## Oryza sativa LOC_Os10g30370 Splicing factor, CC1-like family protein, expressed

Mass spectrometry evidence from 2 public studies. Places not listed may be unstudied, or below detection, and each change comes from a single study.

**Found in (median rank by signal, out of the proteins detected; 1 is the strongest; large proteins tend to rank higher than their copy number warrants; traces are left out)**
  leaf (Oryza sativa with Magnaporthe oryzae): rank 1100 of 2300 (1 study)
  shoot: rank 2200 of 4300 (1 study)
  shoot (Oryza sativa with Rhizoctonia solani): rank 2400 of 4300 (1 study)